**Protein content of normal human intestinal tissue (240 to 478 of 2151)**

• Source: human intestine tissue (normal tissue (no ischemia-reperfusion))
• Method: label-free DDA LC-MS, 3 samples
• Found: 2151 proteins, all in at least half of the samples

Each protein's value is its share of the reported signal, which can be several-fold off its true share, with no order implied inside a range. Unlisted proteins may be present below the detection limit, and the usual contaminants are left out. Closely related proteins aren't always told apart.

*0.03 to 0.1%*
• Alpha-1B-glycoprotein (A1BG)
• Cytoplasmic aconitate hydratase (ACO1)
• Aconitate hydratase, mitochondrial (ACO2)
• Long-chain-fatty-acid--CoA ligase 5 (ACSL5)
• Alpha-actinin-1 (ACTN1)
• Aminoacylase-1 (ACY1)
• Adenosine deaminase (ADA)
• Alcohol dehydrogenase 1C (ADH1C)
• Alcohol dehydrogenase class-3 (ADH5)
• Protein AHNAK2 (AHNAK2)
• Adenylate kinase 2, mitochondrial (AK2)
• A-kinase anchor protein 12 (AKAP12)
• Aldo-keto reductase family 1 member C3 (AKR1C3)
• Aldo-keto reductase family 7 member A3 (AKR7A3)
• Methylmalonate-semialdehyde/malonate-semialdehyde dehydrogenase [acylating], mitochondrial (ALDH6A1)
• Acidic leucine-rich nuclear phosphoprotein 32 family member A (ANP32A)
• Annexin A1 (ANXA1)
• Annexin A13 (ANXA13)
• Annexin A4 (ANXA4)
• Annexin A5 (ANXA5)
• Annexin A6 (ANXA6)
• Amine oxidase [copper-containing] 3 (AOC3)
• Serum amyloid P-component (APCS)
• Apolipoprotein D (APOD)
• Apolipoprotein E (APOE)
• Beta-2-glycoprotein 1 (APOH)
• ADP-ribosylation factor 3 (ARF3/ARF1)
• Rho GDP-dissociation inhibitor 1 (ARHGDIA)
• Rho GDP-dissociation inhibitor 2 (ARHGDIB)
• Actin-related protein 2/3 complex subunit 5 (ARPC5)
• Sodium/potassium-transporting ATPase subunit beta-3 (ATP1B3)
• ATP synthase peripheral stalk subunit d, mitochondrial (ATP5PD)
• Zinc-alpha-2-glycoprotein (AZGP1)
• Beta-2-microglobulin (B2M)
• Barrier-to-autointegration factor (BANF1)
• Brain acid soluble protein 1 (BASP1)
• B-cell receptor-associated protein 31 (BCAP31)
• Biglycan (BGN)
• Flavin reductase (NADPH) (BLVRB)
• Complement component 1 Q subcomponent-binding protein, mitochondrial (C1QBP)
• Complement component C9 (C9)
• Carbonic anhydrase 2 (CA2)
• Calumenin (CALU)
• Calnexin (CANX)
• Adenylyl cyclase-associated protein 1 (CAP1)
• Catalase (CAT)
• Caveolin-1 (CAV1)
• Caveolae-associated protein 1 (CAVIN1)
• Caveolae-associated protein 2 (CAVIN2)
• CD44 antigen (CD44)
• HLA class II histocompatibility antigen gamma chain (CD74)
• CD81 antigen (CD81)
• CD99 antigen (CD99)
• Cell division control protein 42 homolog (CDC42)
• Cadherin-1 (CDH1)
• Protein CDV3 homolog (CDV3)
• Coiled-coil-helix-coiled-coil-helix domain-containing protein 2 (CHCHD2/CHCHD2P9)
• Charged multivesicular body protein 5 (CHMP5)
• CDGSH iron-sulfur domain-containing protein 1 (CISD1)
• Chloride intracellular channel protein 1 (CLIC1)
• Clathrin light chain A (CLTA)
• UMP-CMP kinase (CMPK1)
• Cytosolic non-specific dipeptidase (CNDP2)
• Collagen alpha-1(VI) chain (COL6A1)
• Collagen alpha-3(VI) chain (COL6A3)
• Coactosin-like protein (COTL1)
• Cytochrome c oxidase subunit 4 isoform 1, mitochondrial (COX4I1)
• Cytochrome c oxidase subunit 7A2, mitochondrial (COX7A2)
• Carbamoyl-phosphate synthase [ammonia], mitochondrial (CPS1)
• Cathepsin B (CTSB)
• Cathepsin D (CTSD)
• Cathepsin G (CTSG)
• Cytochrome c (CYCS)
• 2,4-dienoyl-CoA reductase [(3E)-enoyl-CoA-producing], mitochondrial (DECR1)
• Neutrophil defensin 3 (DEFA3/DEFA1)
• Dihydropyrimidinase-related protein 3 (DPYSL3)
• Destrin (DSTN)
• Elongation factor 2 (EEF2)
• EF-hand domain-containing protein D2 (EFHD2)
• EH domain-containing protein 2 (EHD2)
• Eukaryotic translation initiation factor 4B (EIF4B)
• Eukaryotic translation initiation factor 4H (EIF4H)
• Eukaryotic translation initiation factor 5A-1 (EIF5A/EIF5AL1/EIF5A2)
• EMILIN-1 (EMILIN1)
• Echinoderm microtubule-associated protein-like 4 (EML4)
• Glutamyl aminopeptidase (ENPEP)
• Alpha-endosulfine (ENSA)
• Band 4.1-like protein 3 (EPB41L3)
• Endoplasmic reticulum resident protein 29 (ERP29)
• Protein FAM3C (FAM3C)
• Four and a half LIM domains protein 1 (FHL1)
• Peptidyl-prolyl cis-trans isomerase FKBP1A (FKBP1A)
• Far upstream element-binding protein 1 (FUBP1)
• RNA-binding protein FUS (FUS)
• Neutral alpha-glucosidase AB (GANAB)
• Guanine deaminase (GDA)
• Lactoylglutathione lyase (GLO1)
• Glutaredoxin-1 (GLRX)
• Guanine nucleotide-binding protein G(I)/G(S)/G(O) subunit gamma-12 (GNG12)
• Cell surface A33 antigen (GPA33)
• Glycerol-3-phosphate dehydrogenase [NAD(+)], cytoplasmic (GPD1)
• Glucose-6-phosphate isomerase (GPI)
• Gelsolin (GSN)
• Glutathione S-transferase omega-1 (GSTO1)
• Histone H1.0 (H1-0)
• Histone H2A.V (H2AZ2/H2AZ1)
• Hemoglobin subunit gamma-1 (HBG1)
• HLA class I histocompatibility antigen, C alpha chain (HLA-C)
• HLA class II histocompatibility antigen, DR alpha chain (HLA-DRA)
• HLA class II histocompatibility antigen, DRB1 beta chain (HLA-DRB1)
• Heterogeneous nuclear ribonucleoprotein A/B (HNRNPAB)
• Heterogeneous nuclear ribonucleoprotein D-like (HNRNPDL)
• Heterogeneous nuclear ribonucleoprotein K (HNRNPK)
• Heat shock 70 kDa protein 1A (HSPA1A/HSPA1B)
• Heat shock cognate 71 kDa protein (HSPA8)
• 60 kDa heat shock protein, mitochondrial (HSPD1)
• Hypoxia up-regulated protein 1 (HYOU1)
• Isocitrate dehydrogenase [NADP] cytoplasmic (IDH1)
• Immunoglobulin heavy constant gamma 3 (IGHG3)
• Immunoglobulin kappa constant (IGKC)
• Immunoglobulin kappa variable 2-28 (IGKV2-28/IGKV2D-28/IGKV2D-40/…)
• Immortalization up-regulated protein (IMUP)
• Jupiter microtubule associated homolog 1 (JPT1)
• Alpha-ketoglutarate dehydrogenase component 4 (KGD4)
• Far upstream element-binding protein 2 (KHSRP)
• Kinesin light chain 4 (KLC4)
• Kininogen-1 (KNG1)
• Ragulator complex protein LAMTOR5 (LAMTOR5)
• L-lactate dehydrogenase B chain (LDHB)
• Prelamin-A/C (LMNA)
• Lipoma-preferred partner (LPP)
• Leucine-rich repeat-containing protein 59 (LRRC59)
• Leucine-rich repeat flightless-interacting protein 1 (LRRFIP1)
• Lymphocyte-specific protein 1 (LSP1)
• Cation-dependent mannose-6-phosphate receptor (M6PR)
• Microtubule-associated protein 4 (MAP4)
• Malate dehydrogenase, mitochondrial (MDH2)
• Meprin A subunit alpha (MEP1A)
• Meprin A subunit beta (MEP1B)
• Microfibrillar-associated protein 5 (MFAP5)
• Moesin (MSN)
• Metallothionein-1F (MT1F)
• Metallothionein-1H (MT1H/MT1HL1)
• S-methyl-5'-thioadenosine phosphorylase (MTAP)
• Myosin-14 (MYH14)
• Unconventional myosin-Ia (MYO1A)
• Unconventional myosin-Id (MYO1D)
• Nucleolin (NCL)
• Protein NDRG1 (NDRG1)
• Cytochrome c oxidase subunit NDUFA4 (NDUFA4)
• NADH dehydrogenase [ubiquinone] 1 alpha subcomplex subunit 7 (NDUFA7)
• NADH dehydrogenase [ubiquinone] iron-sulfur protein 6, mitochondrial (NDUFS6)
• Nucleoside diphosphate kinase A (NME1)
• Normal mucosa of esophagus-specific gene 1 protein (NMES1)
• NSFL1 cofactor p47 (NSFL1C)
• Nucleobindin-1 (NUCB1)
• Mimecan (OGN)
• Immunoglobulin alpha-2 heavy chain (P0DOX2)
• Phosphoenolpyruvate carboxykinase [GTP], mitochondrial (PCK2)
• 28 kDa heat- and acid-stable phosphoprotein (PDAP1)
• Programmed cell death protein 5 (PDCD5)
• Protein disulfide-isomerase A6 (PDIA6)
• PDZ and LIM domain protein 3 (PDLIM3)
• PDZ and LIM domain protein 5 (PDLIM5)
• Xaa-Pro dipeptidase (PEPD)
• 6-phosphogluconate dehydrogenase, decarboxylating (PGD)
• Membrane-associated progesterone receptor component 1 (PGRMC1)
• Plectin (PLEC)
• Perilipin-4 (PLIN4)
• Plastin-1 (PLS1)
• Peptidyl-prolyl cis-trans isomerase B (PPIB)
• Thioredoxin-dependent peroxide reductase, mitochondrial (PRDX3)
• Peroxiredoxin-5, mitochondrial (PRDX5)
• Peroxiredoxin-6 (PRDX6)
• Prolargin (PRELP)
• Serine protease 1 (PRSS1)
• Prostaglandin reductase 1 (PTGR1)
• Parathymosin (PTMS)
• Partner of Y14 and mago (PYM1)
• Ras-related protein Rab-1A (RAB1A)
• Ras-related protein Rab-7a (RAB7A)
• UV excision repair protein RAD23 homolog B (RAD23B)
• Ran-specific GTPase-activating protein (RANBP1)
• Reticulocalbin-1 (RCN1)
• Receptor expression-enhancing protein 6 (REEP6)
• Lithostathine-1-alpha (REG1A)
• Regenerating islet-derived protein 3-alpha (REG3A)
• Non-secretory ribonuclease (RNASE2)
• Large ribosomal subunit protein eL13 (RPL13)
• Large ribosomal subunit protein uL23 (RPL23A)
• Large ribosomal subunit protein eL29 (RPL29)
• Large ribosomal subunit protein P1 (RPLP1)
• Small ribosomal subunit protein eS25 (RPS25)
• Small ribosomal subunit protein eS28 (RPS28)
• Protein S100-A10 (S100A10)
• Protein S100-A11 (S100A11)
• Protein S100-A4 (S100A4)
• Scaffold attachment factor B1 (SAFB)
• SAP domain-containing ribonucleoprotein (SARNP)
• Secretogranin-2 (SCG2)
• Sterol carrier protein 2 (SCP2)
• Methanethiol oxidase (SELENBP1)
• Alpha-1-antichymotrypsin (SERPINA3)
• Plasma protease C1 inhibitor (SERPING1)
• Protein SET (SET/SETSIP)
• Adapter SH3BGRL (SH3BGRL)
• Sodium/glucose cotransporter 1 (SLC5A1)
• Superoxide dismutase [Mn], mitochondrial (SOD2)
• Extracellular superoxide dismutase [Cu-Zn] (SOD3)
• Serine/arginine-rich splicing factor 1 (SRSF1)
• Serine/arginine-rich splicing factor 2 (SRSF2)
• Somatostatin (SST)
• Activated RNA polymerase II transcriptional coactivator p15 (SUB1)
• Sulfotransferase 1A1 (SULT1A1)
• Sulfotransferase 1A3 (SULT1A3/SULT1A4)
• Synemin (SYNM)
• TATA-binding protein-associated factor 2N (TAF15)
• Tubulin-specific chaperone A (TBCA)
• Protein TFG (TFG)
• Transketolase (TKT)
• Lamina-associated polypeptide 2, isoforms beta/gamma (TMPO)
• Tumor protein D54 (TPD52L2)
• Tubulin polymerization-promoting protein (TPPP)
• Tubulin polymerization-promoting protein family member 3 (TPPP3)
• Tryptase alpha/beta-1 (TPSAB1/TPSB2)
• Transcription intermediary factor 1-beta (TRIM28)
• Tubulin alpha-1B chain (TUBA1B)
• Tubulin beta chain (TUBB)
• Tubulin beta-2A chain (TUBB2A)
• Thioredoxin domain-containing protein 5 (TXNDC5)
• UDP-glucuronosyltransferase 2B17 (UGT2B17/UGT2B15)
• Vesicle-associated membrane protein 3 (VAMP3)
• Vinculin (VCL)
• Transitional endoplasmic reticulum ATPase (VCP)
• Pantetheinase (VNN1)
• Vitronectin (VTN)
• Y-box-binding protein 1 (YBX1)
• 14-3-3 protein gamma (YWHAG)
• 14-3-3 protein theta (YWHAQ)